## Homo sapiens Glucosamine 6-phosphate N-acetyltransferase (GNPNAT1) (entries 1 to 225 of 675)

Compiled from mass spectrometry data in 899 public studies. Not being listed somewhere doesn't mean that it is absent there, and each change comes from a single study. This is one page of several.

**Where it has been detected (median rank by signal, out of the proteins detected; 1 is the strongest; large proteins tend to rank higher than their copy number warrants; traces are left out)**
- HPNE cells — #300 of 4900 (1 study)
- meibomian gland carcinoma cells — #320 of 3800 (1 study)
- H441 cells — #650 of 7700 (2 studies, 600 to 710)
- PSN1 cells — #770 of 8900 (1 study)
- 1321N1 cells — #860 of 11000 (1 study)
- MDA-MB-415 cells — #530 of 4000 (1 study)
- aortic smooth muscle cells — #620 of 5300 (1 study)
- trophectoderm-like cells — #800 of 8600 (1 study)
- mammary xenograft tumor (Homo sapiens with Mus musculus) — #780 of 8100 (1 study)
- primary hepatocytes — #620 of 4900 (3 studies, 600 to 870)
- prostate tumor orthograft (Homo sapiens with Mus musculus) — #490 of 3000 (1 study)
- SW1990 cells — #780 of 7000 (1 study)
- SW1463 cells — #870 of 8600 (1 study)
- NCI-H660 cells — #920 of 9500 (1 study)
- LS180 cells — #1000 of 11000 (1 study)
- Panc 10.05 cells — #760 of 5500 (1 study)
- HCC1937 cells — #670 of 4100 (1 study)
- SQ20B cells — #600 of 3200 (1 study)
- prostate cancer organoids — #920 of 7100 (1 study)
- NCI-H1568 cells — #960 of 7200 (1 study)
- T47D cells — #760 of 4300 (8 studies, middle half 480 to 1200)
- KYSE-270 cells — #1100 of 8300 (1 study)
- bone marrow mesenchymal progenitor cells — #710 of 3500 (1 study)
- colorectal cancer organoids — #840 of 4600 (4 studies, 590 to 2800)
- RPE1 cells — #850 of 4600 (3 studies, 850 to 1200)
- HPAF-II cells — #660 of 2700 (3 studies, 340 to 800)
- NCI-H2030 cells — #950 of 5600 (2 studies, 700 to 1200)
- BT40 cells — #870 of 4600 (1 study)
- A2780 cells — #1000 of 6100 (4 studies, 510 to 1700)
- Huh1 cells — #1000 of 5900 (2 studies, 530 to 1500)
- RERF-LC-KJ cells — #750 of 3300 (1 study)
- iPSC-derived endothelial cells — #1100 of 6700 (1 study)
- EGI-1 cells — #1000 of 5800 (1 study)
- bone marrow mesenchymal stem cells — #1100 of 7100 (1 study)
- jejunal enteroids — #1100 of 6700 (1 study)
- HMEC-1 cells — #780 of 3300 (1 study)
- germinal vesicle oocytes — #1100 of 6000 (1 study)
- MCF-7 cells — #950 of 4600 (33 studies, middle half 700 to 1400)
- skeletal muscle myotubes — #820 of 3400 (2 studies, 760 to 890)
- OVCAR-3 cells — #1200 of 7300 (3 studies, 820 to 4200)
- SK-N-BE(2)-C cells — #990 of 4700 (1 study)
- LM3 cells — #1000 of 5300 (1 study)
- pancreatic ductal adenocarcinoma xenograft (Homo sapiens with Mus musculus) — #780 of 2800 (1 study)
- PC-3 and PC-3M cells — #760 of 2600 (1 study)
- BT-474 cells — #1100 of 5800 (4 studies, 600 to 2100)
- LS174T cells — #1000 of 4700 (2 studies, 980 to 1100)
- DU145 cells — #1200 of 6200 (2 studies, 1100 to 1300)
- lung microvascular endothelial cells — #1000 of 4600 (1 study)
- NUGC cells — #720 of 2200 (1 study)
- intestinal organoid monolayers (Homo sapiens with microbial community) — #1200 of 6300 (1 study)
- cardiac fibroblasts — #880 of 3200 (2 studies, 770 to 990)
- PC-3 cells — #1300 of 6400 (9 studies, middle half 1000 to 1700)
- BEAS-2B cells — #1100 of 5100 (2 studies, 1100 to 1200)
- SW48 cells — #940 of 3400 (1 study)
- U2OS cells — #1200 of 5200 (18 studies, middle half 840 to 2700)
- MFM223 and MDA-MB-231 cells — #1400 of 6900 (1 study)
- hepatocytes — #970 of 3500 (7 studies, 520 to 1500)
- HT-29 cells — #1400 of 7500 (5 studies, 1100 to 4600)
- lymphoma cell lines — #1600 of 9100 (1 study)
- EA.hy926 cells — #1500 of 7900 (2 studies, 800 to 2100)
- LNCaP cells — #1300 of 6100 (6 studies, 600 to 1700)
- liver — #1100 of 4700 (19 studies, middle half 850 to 1900)
- NCI-H292 cells — #1300 of 6000 (1 study)
- HUVEC-CS cells — #1300 of 5900 (1 study)
- H4 neuroglioma cells — #980 of 3500 (1 study)
- LS1034 cells — #1500 of 7900 (1 study)
- HFFF-TERT fibroblasts (Homo sapiens with human cytomegalovirus) — #1300 of 5800 (1 study)
- JSQ-3 cells — #970 of 3300 (1 study)
- A549-ACE2 cells (Homo sapiens with Severe acute respiratory syndrome-related coronavirus) — #1300 of 5700 (1 study)
- MCF7-TR cells — #620 of 1300 (1 study)
- A549 cells (Homo sapiens with Influenza B virus) — #1300 of 5300 (1 study)
- hepatocyte spheroids — #1000 of 3200 (3 studies, 800 to 1800)
- SU.86.86 cells — #1600 of 7900 (1 study)
- N/TERT keratinocytes — #1200 of 4700 (1 study)
- SaOS-2 cells — #1500 of 7000 (1 study)
- HPAC cells — #1200 of 4300 (2 studies, 960 to 1400)
- HEK293 Flp-In cells — #1700 of 8400 (1 study)
- SW620 cells — #1300 of 5000 (6 studies, 910 to 3100)
- glioblastoma cells — #1600 of 7200 (3 studies, 900 to 5000)
- C3A cells — #1100 of 3400 (1 study)
- SCaBER cells — #1400 of 5400 (1 study)
- DKFZ-BT40 cells — #1400 of 5600 (1 study)
- neural progenitor cells — #1600 of 7300 (3 studies, 960 to 2400)
- H292 cells — #760 of 1700 (1 study)
- MIA PaCa-2 cells — #1400 of 5600 (10 studies, middle half 1200 to 1700)
- enteroids — #1500 of 6300 (1 study)
- Jurkat cells — #1500 of 6200 (17 studies, middle half 1300 to 2300)
- T-ALL cells — #1600 of 7500 (1 study)
- coronary artery endothelial cells — #1300 of 4700 (3 studies, 940 to 1500)
- PL45 cells — #960 of 2500 (1 study)
- prostate cancer cells — #1800 of 8400 (2 studies, 1200 to 2300)
- myotubes — #1200 of 3700 (2 studies, 1000 to 1300)
- BE(2)-C cells — #1400 of 5400 (2 studies, 870 to 2000)
- Huh7 xenograft tumor (Homo sapiens with Mus musculus) — #1300 of 4400 (1 study)
- HBEC3-KT cells — #1300 of 4600 (1 study)
- A375R cells — #1500 of 5600 (1 study)
- dental pulp stem cells — #1300 of 4400 (1 study)
- pancreatic stellate cells — #1300 of 4200 (1 study)
- Ishikawa cells — #1500 of 5400 (2 studies, 750 to 2200)
- iPSC-derived midbrain progenitor cells — #1600 of 6700 (1 study)
- lentoid bodies — #1900 of 8700 (1 study)
- OE19 cells — #1100 of 3200 (1 study)
- myospheres — #1000 of 2500 (1 study)
- VCaP cells — #1600 of 6300 (2 studies, 1400 to 1800)
- pluripotent stem cells — #1500 of 5600 (1 study)
- SK-MEL-147 cells — #1800 of 8000 (1 study)
- diffuse intrinsic pontine glioma cells — #1300 of 3800 (1 study)
- T24 cells — #1600 of 5700 (3 studies, 1200 to 3000)
- MOLM-13 cells — #1700 of 6600 (2 studies, 1000 to 2300)
- HepG2 cells — #1600 of 6200 (19 studies, middle half 1300 to 2200)
- colon cancer cells — #1600 of 6100 (1 study)
- HT-1080 cells — #1500 of 5000 (5 studies, 990 to 3800)
- colorectal tumor — #1500 of 5100 (4 studies, 1400 to 2200)
- HEK293T cells — #1600 of 5500 (38 studies, middle half 1300 to 2400)
- AsPC-1 cells — #1600 of 5300 (2 studies, 1300 to 1800)
- LX-2 cells — #1800 of 7300 (2 studies, 1600 to 2000)
- jejunal mucosa — #1700 of 6400 (1 study)
- A549 cells (Homo sapiens with Severe acute respiratory syndrome coronavirus 2) — #1400 of 4100 (4 studies, 1000 to 2500)
- RKO cells — #1700 of 5900 (7 studies, 640 to 3600)
- tumor pericytes — #1600 of 5600 (1 study)
- SUIT-2.028 cells — #910 of 1700 (1 study)
- BxPC-3 cells — #1300 of 3300 (3 studies, 1200 to 1300)
- hTERT RPE-1 cells — #1900 of 7800 (2 studies, 1200 to 2700)
- olfactory neuroepithelial cells — #1200 of 2900 (1 study)
- A549 cells (Homo sapiens with Simian adenovirus Y25 with Severe acute respiratory syndrome coronavirus 2) — #1800 of 6400 (1 study)
- OVCAR-8 cells — #1700 of 6000 (3 studies, 750 to 3400)
- adipose-derived stem cells — #1200 of 3100 (1 study)
- BLM cells — #2000 of 7700 (1 study)
- A549-ACE2 cells (Homo sapiens with Severe acute respiratory syndrome coronavirus 2) — #1600 of 5400 (2 studies, 1300 to 2000)
- aortic endothelial cells — #1800 of 6100 (2 studies, 990 to 2500)
- H1975 cells — #1200 of 3000 (1 study)
- 2-cell embryo — #1800 of 6100 (1 study)
- A549 cells (Homo sapiens with Influenza A virus) — #1900 of 7100 (4 studies, 1500 to 4500)
- NCM460 cells — #830 of 1300 (1 study)
- semen — #960 of 1800 (1 study)
- exocrine pancreas — #1700 of 5800 (2 studies, 1200 to 2200)
- bone marrow mesenchymal stromal cells — #1700 of 5800 (1 study)
- Hs 578T cells — #1700 of 5500 (1 study)
- A549-ACE2 cells — #1700 of 5400 (2 studies, 1300 to 2000)
- patient-derived tumoroids — #1900 of 6600 (1 study)
- Flp-In 293 cells — #2000 of 7700 (1 study)
- RT-112 cells — #1200 of 2600 (2 studies, 620 to 1700)
- 22Rv1 cells — #1600 of 5000 (8 studies, middle half 1400 to 2200)
- osteoblasts — #1900 of 7100 (1 study)
- HepAD38 cells — #1500 of 4400 (1 study)
- hepatic progenitor cells — #1300 of 3400 (1 study)
- urothelial cells — #2000 of 7500 (1 study)
- MRC-5 cells — #1600 of 4700 (2 studies, 810 to 2400)
- BT-20 cells — #1800 of 6000 (2 studies, 1100 to 2600)
- MKN cells — #1100 of 2200 (1 study)
- AGS cells — #1700 of 5300 (3 studies, 1500 to 1900)
- naive pluripotent stem cells — #1500 of 4300 (1 study)
- placenta barrier model — #2000 of 7000 (1 study)
- jejunal enterocytes — #1800 of 6200 (1 study)
- cultured cancer cells — #2100 of 8300 (1 study)
- skin organoid epidermis — #2000 of 7100 (1 study)
- ChiPS4 cells — #1500 of 3900 (1 study)
- mammary epithelial and breast cancer cell lines — #1500 of 4300 (1 study)
- RCC4 cells — #1900 of 6300 (1 study)
- H1299 cells — #2000 of 7300 (3 studies, 1400 to 4800)
- urothelial cells (Homo sapiens with BK polyomavirus) — #2100 of 7500 (1 study)
- mobilized peripheral blood CD34+ cells — #2200 of 8300 (1 study)
- U-87 MG cells — #2100 of 7900 (2 studies, 1700 to 2500)
- cultured breast cell line — #2000 of 6900 (1 study)
- induced pluripotent stem cells — #2100 of 7800 (13 studies, middle half 1700 to 3700)
- ACHN cells — #1400 of 3400 (1 study)
- skin fibroblasts — #1600 of 4500 (6 studies, 820 to 5200)
- infected red blood cells (Plasmodium falciparum with Homo sapiens) — #1000 of 1900 (1 study)
- HUVEC — #1900 of 6500 (5 studies, 770 to 2300)
- RC-K8 cells — #2100 of 7800 (1 study)
- H1792 cells — #1300 of 2900 (1 study)
- gastric cancer cell lines — #2100 of 7500 (1 study)
- CFPAC-1 cells — #1200 of 2300 (1 study)
- cancer cell lines — #2000 of 6900 (2 studies, 2000 to 2100)
- fibroblasts (Homo sapiens with Murine respirovirus) — #2100 of 7300 (1 study)
- GP2d cells — #1900 of 6200 (1 study)
- A431 cells — #1900 of 6200 (4 studies, 780 to 5400)
- pancreatic cancer cell lines — #1400 of 3500 (1 study)
- dermal lymphatic endothelial cells — #1700 of 4600 (1 study)
- DLD-1 cells — #1700 of 4600 (7 studies, 1100 to 1900)
- HPDE cells — #1200 of 2500 (1 study)
- A1847 cells — #1600 of 4400 (1 study)
- renal proximal tubular epithelial cells — #2200 of 7500 (1 study)
- liver metastasis — #2100 of 7000 (1 study)
- endothelial cells — #1600 of 4300 (1 study)
- Caco-2 cells — #1700 of 4900 (6 studies, 880 to 2500)
- HaCaT cells — #1900 of 5800 (5 studies, 1200 to 3200)
- Caki-2 cells — #1400 of 3300 (1 study)
- adipocytes — #1400 of 3000 (1 study)
- HFF-1 cells — #1800 of 5400 (3 studies, 1600 to 2400)
- umbilical vein endothelial cells — #1800 of 5400 (5 studies, 1300 to 2200)
- sperm — #1800 of 5000 (5 studies, 1000 to 2100)
- endothelial colony forming cells — #2300 of 8300 (1 study)
- NCI-H23 cells — #1900 of 5400 (2 studies, 1600 to 2100)
- bronchial epithelial cells (Homo sapiens with Severe acute respiratory syndrome-related coronavirus) — #1900 of 5400 (1 study)
- Panc-1 cells — #2000 of 6600 (5 studies, 1200 to 2900)
- stratum corneum — #1500 of 3500 (1 study)
- SH-SY5Y cells — #2100 of 7100 (13 studies, middle half 1900 to 2800)
- MelJuSo cells — #1800 of 5000 (2 studies, 1300 to 2300)
- SNU-C5 cells (Homo sapiens with Escherichia coli) — #2400 of 9100 (1 study)
- HEK293 cells — #2100 of 6500 (40 studies, middle half 1600 to 2600)
- bronchial epithelial cells (Homo sapiens with Severe acute respiratory syndrome coronavirus 2) — #1900 of 5400 (1 study)
- OECM-1 cells — #2100 of 6700 (1 study)
- NLF cells — #1500 of 3600 (1 study)
- SK-MEL-2 cells — #2100 of 6600 (1 study)
- CCRF-CEM cells — #1500 of 3600 (1 study)
- cardiac endothelial cells — #2400 of 8400 (1 study)
- pancreas — #1700 of 4500 (5 studies, 1200 to 3900)
- H4 cells — #1800 of 5100 (1 study)
- CuFi-5 cells — #1600 of 3700 (1 study)
- ES-2 cells — #1800 of 4800 (1 study)
- A549 cells — #2100 of 6300 (26 studies, middle half 1600 to 2500)
- synovial fibroblasts — #2000 of 6000 (1 study)
- C-28/I2 cells — #1600 of 3800 (1 study)
- renal proximal tubular epithelial cells (Homo sapiens with BK polyomavirus) — #2200 of 7500 (1 study)
- A673 cells — #2000 of 5900 (2 studies)
- mesenchymal stem cells — #2100 of 6300 (3 studies, 1700 to 3800)
- intestinal epithelial cell monolayers — #1900 of 5500 (1 study)
- MDA-MB-468 cells — #1900 of 5600 (5 studies, 1400 to 2900)
- triple-negative breast cancer cells — #1200 of 2300 (1 study)
- lung endothelial cells — #2400 of 8500 (1 study)
- LM2 cells — #2200 of 7400 (1 study)
- cholangiocytes — #2300 of 7500 (1 study)
- SCC61 cells — #1500 of 3300 (1 study)
- SK-BR-3 cells — #1900 of 5600 (3 studies, 860 to 3200)